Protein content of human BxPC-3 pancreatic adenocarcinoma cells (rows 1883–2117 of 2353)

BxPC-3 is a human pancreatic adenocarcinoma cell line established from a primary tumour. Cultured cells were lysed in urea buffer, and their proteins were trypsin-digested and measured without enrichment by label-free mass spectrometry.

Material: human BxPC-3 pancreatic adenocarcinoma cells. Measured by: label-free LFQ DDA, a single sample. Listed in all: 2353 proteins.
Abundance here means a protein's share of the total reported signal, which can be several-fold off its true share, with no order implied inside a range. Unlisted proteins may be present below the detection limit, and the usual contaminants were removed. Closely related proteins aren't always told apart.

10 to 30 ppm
ADD1 (Alpha-adducin); ADGRE5 (Adhesion G protein-coupled receptor E5); AP1M1 (AP-1 complex subunit mu-1); ARHGAP18 (Rho GTPase-activating protein 18); ARHGEF2 (Rho guanine nucleotide exchange factor 2); ARID1A (AT-rich interactive domain-containing protein 1A); ARL3 (ADP-ribosylation factor-like protein 3); ASNS (Asparagine synthetase [glutamine-hydrolyzing]); ASPSCR1 (Tether containing UBX domain for GLUT4); ATP6V1H (V-type proton ATPase subunit H); BARGIN/SH3BP1 (Bargin); BAX (Apoptosis regulator BAX); BCAR3 (Breast cancer anti-estrogen resistance protein 3); BICD2 (Protein bicaudal D homolog 2); BRD4 (Bromodomain-containing protein 4); BUD31 (Protein BUD31 homolog); CAV2 (Caveolin-2); CCNB1 (G2/mitotic-specific cyclin-B1); CD2BP2 (CD2 antigen cytoplasmic tail-binding protein 2); CDCP1 (CUB domain-containing protein 1); CEP170 (Centrosomal protein of 170 kDa); CHMP6 (Charged multivesicular body protein 6); CIAO2B (Cytosolic iron-sulfur assembly component 2B); CLN6 (Ceroid-lipofuscinosis neuronal protein 6); CLPX (ATP-dependent clpX-like chaperone, mitochondrial); CMAS (N-acylneuraminate cytidylyltransferase); CMBL (Carboxymethylenebutenolidase homolog); COPS7A (COP9 signalosome complex subunit 7a).
CSK (Tyrosine-protein kinase CSK); CSNK1D (Casein kinase I isoform delta); CYP51A1 (Lanosterol 14-alpha demethylase); DBT (Lipoamide acyltransferase component of branched-chain alpha-keto acid dehydrogenase complex, mitochondrial); DCAF13 (DDB1- and CUL4-associated factor 13); DCK (Deoxycytidine kinase); DCUN1D1 (DCN1-like protein 1); DDAH2 (Putative hydrolase DDAH2); DDRGK1 (DDRGK domain-containing protein 1); DDX50 (ATP-dependent RNA helicase DDX50); DDX60 (Probable ATP-dependent RNA helicase DDX60); DNTTIP2 (Deoxynucleotidyltransferase terminal-interacting protein 2); DOCK7 (Dedicator of cytokinesis protein 7); DUSP3 (Dual specificity protein phosphatase 3); DYNLL2 (Dynein light chain 2, cytoplasmic); EEF1E1 (Eukaryotic translation elongation factor 1 epsilon-1); EHBP1L1 (EH domain-binding protein 1-like protein 1); EIF2B3 (Translation initiation factor eIF2B subunit gamma); EIF2B4 (Translation initiation factor eIF2B subunit delta); ELAC2 (Zinc phosphodiesterase ELAC protein 2); ELMO3 (Engulfment and cell motility protein 3); EMC2 (ER membrane protein complex subunit 2); EMG1 (Ribosomal RNA small subunit methyltransferase NEP1); EML2 (Echinoderm microtubule-associated protein-like 2); ENDOD1 (Endonuclease domain-containing 1 protein); ERAP1 (Endoplasmic reticulum aminopeptidase 1); EXOC8 (Exocyst complex component 8); EXOSC7 (Exosome complex component RRP42).
FBLIM1 (Filamin-binding LIM protein 1); FIP1L1 (Pre-mRNA 3'-end-processing factor FIP1); FKBP15 (FK506-binding protein 15); FLOT2 (Flotillin-2); FNDC3B (Fibronectin type III domain-containing protein 3B); GLB1 (Beta-galactosidase); GLRX (Glutaredoxin-1); GMPPB (Mannose-1-phosphate guanylyltransferase catalytic subunit beta); GMPR2 (GMP reductase 2); GNL1 (Guanine nucleotide-binding protein-like 1); GRN (Progranulin); HDDC2 (5'-deoxynucleotidase HDDC2); HLA-C (HLA class I histocompatibility antigen, C alpha chain); HMGCL (Hydroxymethylglutaryl-CoA lyase, mitochondrial); HNRNPLL (Heterogeneous nuclear ribonucleoprotein L-like); HP1BP3 (Heterochromatin protein 1-binding protein 3); HRAS (GTPase HRas); IL1A (Interleukin-1 alpha); ITGB5 (Integrin beta-5); JAG1 (Protein jagged-1); KCTD12 (BTB/POZ domain-containing protein KCTD12); KEAP1 (Kelch-like ECH-associated protein 1); KIF2A (Kinesin-like protein KIF2A); KIF4A/KIF4B (Chromosome-associated kinesin KIF4A); LACTB2 (Endoribonuclease LACTB2); LAMA5 (Laminin subunit alpha-5); LAMC1 (Laminin subunit gamma-1); LARP4 (La-related protein 4).
LRPAP1 (Alpha-2-macroglobulin receptor-associated protein); LRRC8A (Volume-regulated anion channel subunit LRRC8A); LRRFIP2 (Leucine-rich repeat flightless-interacting protein 2); LSM14B (Protein LSM14 homolog B); LSM4 (U6 snRNA-associated Sm-like protein LSm4); LSR (Lipolysis-stimulated lipoprotein receptor); MAP2K3 (Dual specificity mitogen-activated protein kinase kinase 3); MCMBP (Mini-chromosome maintenance complex-binding protein); MCU (Calcium uniporter protein, mitochondrial); MED15 (Mediator of RNA polymerase II transcription subunit 15); MED29 (Mediator of RNA polymerase II transcription subunit 29); MFF (Mitochondrial fission factor); MGME1 (Mitochondrial genome maintenance exonuclease 1); MIA2 (Melanoma inhibitory activity protein 2); MISP (Mitotic interactor and substrate of PLK1); MLEC (Malectin); MMS19 (MMS19 nucleotide excision repair protein homolog); MRPL16 (Large ribosomal subunit protein uL16m); MRPL17 (Large ribosomal subunit protein bL17m); MRPL19 (Large ribosomal subunit protein bL19m); MRPL24 (Large ribosomal subunit protein uL24m); MRPL3 (Large ribosomal subunit protein uL3m); MRPL38 (Large ribosomal subunit protein mL38); MRPL57 (Large ribosomal subunit protein mL63); MRPS17 (Small ribosomal subunit protein uS17m); MRPS23 (Small ribosomal subunit protein mS23); MRPS31 (Small ribosomal subunit protein mS31); MRPS9 (Small ribosomal subunit protein uS9m).
MTX2 (Metaxin-2); NAGK (N-acetyl-D-glucosamine kinase); NCBP2 (Nuclear cap-binding protein subunit 2); NDUFA9 (NADH dehydrogenase [ubiquinone] 1 alpha subcomplex subunit 9, mitochondrial); NDUFB10 (NADH dehydrogenase [ubiquinone] 1 beta subcomplex subunit 10); NDUFV2 (NADH dehydrogenase [ubiquinone] flavoprotein 2, mitochondrial); NECAP2 (Adaptin ear-binding coat-associated protein 2); NEDD4 (E3 ubiquitin-protein ligase NEDD4); NFKB1 (Nuclear factor NF-kappa-B p105 subunit); NFKB2 (Nuclear factor NF-kappa-B p100 subunit); NHSL3 (NHS-like protein 3); NIFK (MKI67 FHA domain-interacting nucleolar phosphoprotein); NIPBL (Nipped-B-like protein); NKRF (NF-kappa-B-repressing factor); NOC2L (Nucleolar complex protein 2 homolog); NOP2 (28S rRNA (cytosine(4447)-C(5))-methyltransferase); NPC1 (NPC intracellular cholesterol transporter 1); NUP35 (Nucleoporin NUP35); NUP54 (Nucleoporin p54); NUP58 (Nucleoporin p58/p45); NUP88 (Nuclear pore complex protein Nup88); OSBPL9 (Oxysterol-binding protein-related protein 9); PACSIN3 (Protein kinase C and casein kinase substrate in neurons protein 3); PALS2 (Protein PALS2); PAPOLA (Poly(A) polymerase alpha); PAPSS1 (Bifunctional 3'-phosphoadenosine 5'-phosphosulfate synthase 1); PCLAF (PCNA-associated factor); PDCD4 (Programmed cell death protein 4).
PDIA5 (Protein disulfide-isomerase A5); PDXDC1 (Pyridoxal-dependent decarboxylase domain-containing protein 1); PHLDB2 (Pleckstrin homology-like domain family B member 2); PIGS (GPI-anchor transamidase component PIGS); PIK3R4 (Phosphoinositide 3-kinase regulatory subunit 4); PLAUR (Urokinase plasminogen activator surface receptor); PLEKHG3 (Pleckstrin homology domain-containing family G member 3); POLD3 (DNA polymerase delta subunit 3); POLDIP3 (Polymerase delta-interacting protein 3); POR (NADPH--cytochrome P450 reductase); PPCS (Phosphopantothenate--cysteine ligase); PPFIBP1 (Liprin-beta-1); PPIE (Peptidyl-prolyl cis-trans isomerase E); PPP1CC (Serine/threonine-protein phosphatase PP1-gamma catalytic subunit); PPP3CA/PPP3CB (Protein phosphatase 3 catalytic subunit alpha); PPP6R1 (Serine/threonine-protein phosphatase 6 regulatory subunit 1); PQBP1 (Polyglutamine-binding protein 1); PROSER2 (Proline and serine-rich protein 2); PRSS23 (Serine protease 23); PSME3IP1 (PSME3-interacting protein); PTK2 (Focal adhesion kinase 1); PURB (Transcriptional regulator protein Pur-beta); PVR (Poliovirus receptor); PYM1 (Partner of Y14 and mago); QNG1 (Queuosine 5'-phosphate N-glycosylase/hydrolase); RAB22A (Ras-related protein Rab-22A); RAB32 (Ras-related protein Rab-32); RBM15 (RNA-binding protein 15).
RBM42 (RNA-binding protein 42); RBMS2 (RNA-binding motif, single-stranded-interacting protein 2); RIGI (Antiviral innate immune response receptor RIG-I); RMDN1 (Regulator of microtubule dynamics protein 1); RNF114 (E3 ubiquitin-protein ligase RNF114); RNMT (mRNA cap guanine-N(7) methyltransferase); ROCK2 (Rho-associated protein kinase 2); RPE (Ribulose-phosphate 3-epimerase); RPF2 (Ribosome production factor 2 homolog); RPL7L1 (Ribosomal protein uL30-like); RRAS (Ras-related protein R-Ras); RRAS2 (Ras-related protein R-Ras2); RRM1 (Ribonucleoside-diphosphate reductase large subunit); RRM2 (Ribonucleoside-diphosphate reductase subunit M2); RRP1B (Ribosomal RNA processing protein 1 homolog B); RTF1 (RNA polymerase-associated protein RTF1 homolog); RTF2 (Replication termination factor 2); RUFY1 (RUN and FYVE domain-containing protein 1); SAMHD1 (Deoxynucleoside triphosphate triphosphohydrolase SAMHD1); SAMM50 (Sorting and assembly machinery component 50 homolog); SIN3A (Paired amphipathic helix protein Sin3a); SKIC2 (Superkiller complex protein 2); SMAD3/SMAD2 (Mothers against decapentaplegic homolog 3); SMARCE1 (SWI/SNF-related matrix-associated actin-dependent regulator of chromatin subfamily E member 1); SRP19 (Signal recognition particle 19 kDa protein); SSH3 (Protein phosphatase Slingshot homolog 3); ST14 (Suppressor of tumorigenicity 14 protein); STAT6 (Signal transducer and activator of transcription 6).
STK4 (Serine/threonine-protein kinase 4); STUB1 (E3 ubiquitin-protein ligase CHIP); STX6 (Syntaxin-6); SUPT6H (Transcription elongation factor SPT6); SYNJ2BP (Synaptojanin-2-binding protein); TCAF1 (TRPM8 channel-associated factor 1); TEX10 (Testis-expressed protein 10); TFCP2 (Alpha-globin transcription factor CP2); TGOLN2 (Trans-Golgi network integral membrane protein 2); THOC6 (THO complex subunit 6); TKFC (Triokinase/FMN cyclase); TMED5 (Transmembrane emp24 domain-containing protein 5); TMEM43 (Transmembrane protein 43); TMX2 (Thioredoxin-related transmembrane protein 2); TNFAIP2 (Tumor necrosis factor alpha-induced protein 2); TOMM6 (Mitochondrial import receptor subunit TOM6 homolog); TP53BP1 (TP53-binding protein 1); TRAPPC3 (Trafficking protein particle complex subunit 3); TRIM47 (E3 ubiquitin-protein ligase TRIM47); TRIP10 (Cdc42-interacting protein 4); TRIP4 (Activating signal cointegrator 1); TRIR (Telomerase RNA component interacting RNase); TRMT1 (tRNA (guanine(26)-N(2))-dimethyltransferase); TSG101 (Tumor susceptibility gene 101 protein); TSPAN1 (Tetraspanin-1); UBA5 (Ubiquitin-like modifier-activating enzyme 5); UBAP2 (Ubiquitin-associated protein 2); UBE2O ((E3-independent) E2 ubiquitin-conjugating enzyme).
USP15 (Ubiquitin carboxyl-terminal hydrolase 15); USP39 (Ubiquitin carboxyl-terminal hydrolase 39); UTP15 (U3 small nucleolar RNA-associated protein 15 homolog); UTP18 (U3 small nucleolar RNA-associated protein 18 homolog); VCPIP1 (Deubiquitinating protein VCPIP1); WDR36 (WD repeat-containing protein 36); WDR4 (tRNA (guanine-N(7)-)-methyltransferase non-catalytic subunit WDR4); WDR44 (WD repeat-containing protein 44); ZC3H11A (Zinc finger CCCH domain-containing protein 11A); ZFPL1 (Zinc finger protein-like 1); ZRANB2 (Zinc finger Ran-binding domain-containing protein 2).